# GFRA3, GDNF family receptor alpha-3, Homo sapiens

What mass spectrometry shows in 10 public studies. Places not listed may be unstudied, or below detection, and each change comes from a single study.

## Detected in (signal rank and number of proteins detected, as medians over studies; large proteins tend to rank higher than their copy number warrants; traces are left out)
* cerebrospinal fluid: #880 of 1300 (2 studies, 640 to 1100)
* kidney organoids: #1900 of 4200 (1 study)
* lentoid bodies: #5000 of 8700 (1 study)
* SW620 cells: #4800 of 7200 (1 study)

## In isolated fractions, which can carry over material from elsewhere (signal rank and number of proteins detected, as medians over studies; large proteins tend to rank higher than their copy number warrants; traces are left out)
* neuroblastoma xenograft, plasma membrane: #250 of 4300 (1 study)
* BJAB cells, cell surface: #170 of 940 (1 study)
* NBL-S cells, plasma membrane: #610 of 4800 (1 study)
* SH-SY5Y cells, cell surface: #430 of 2300 (1 study)
* NB-EBC1 cells, plasma membrane: #720 of 5000 (1 study)

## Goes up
* H9 human embryonic stem cells differentiating into induced neurons by NGN2 induction | day 1 vs day 0 of neuronal differentiation | 1.6× (n=2)
* H9 human embryonic stem cells differentiating into induced neurons by NGN2 induction | day 2 vs day 0 of neuronal differentiation | 1.4× (n=2)
* human SW620 colorectal adenocarcinoma cells vs human SW480 colorectal adenocarcinoma cells | SW620 vs SW480 cells | 1.6× (n=3)

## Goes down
* H9 human embryonic stem cells differentiating into induced neurons by NGN2 induction | day 10 vs day 0 of neuronal differentiation | 1.3× (n=2)
* H9 human embryonic stem cells differentiating into induced neurons by NGN2 induction | day 12 vs day 0 of neuronal differentiation | 1.5× (n=2)
* kidney organoids differentiated from human induced pluripotent stem cells | day 34 vs day 22 of differentiation | 10× (n=3)
* human SH-SY5Y neuroblastoma cells | retinoic acid then retinoic acid plus TPA in 10% FBS for 6 days vs undifferentiated | 2.2× (n=3)